UPF0235 protein YggU (yggU) in Escherichia coli

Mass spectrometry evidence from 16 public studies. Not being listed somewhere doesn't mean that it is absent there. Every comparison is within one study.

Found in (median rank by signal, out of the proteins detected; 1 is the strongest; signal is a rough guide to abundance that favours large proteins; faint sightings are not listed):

cultured cells [no. 1400 of 2300 (12 studies, middle half 1100 to 1600)]
cultured cells (Escherichia coli with Escherichia virus T7) [no. 1600 of 2700 (1 study)]

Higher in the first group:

90 min outgrowth vs stationary phase (0 min) [Escherichia coli K-12 cells growing in LB]: 5.3× (n=2)
nitroxoline-resistant mutant M10 vs wild type [Escherichia coli ATCC 25922 grown to early stationary phase in Mueller-Hinton broth]: 1.6× (n=4)
tusA deletion vs wild type [Escherichia coli BW25113 cells grown anaerobically in LB with nitrate]: 1.6× (n=3)

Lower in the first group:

norvaline added vs no addition, editing-deficient IleRS [Escherichia coli K-12 cells]: 2.2× (n=4)